## BV898_00070 Signal peptidase complex catalytic subunit SEC11 in Hypsibius exemplaris

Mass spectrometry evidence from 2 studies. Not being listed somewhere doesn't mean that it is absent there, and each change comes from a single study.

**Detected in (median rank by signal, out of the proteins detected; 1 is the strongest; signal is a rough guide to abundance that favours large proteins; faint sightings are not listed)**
  whole body | no. 830 of 2000 (1 study)
  whole organism | no. 1300 of 2700 (1 study)

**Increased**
  500 Gy gamma irradiation with 18 h recovery vs untreated — whole adult Hypsibius exemplaris tardigrades — 1.6x (n=3)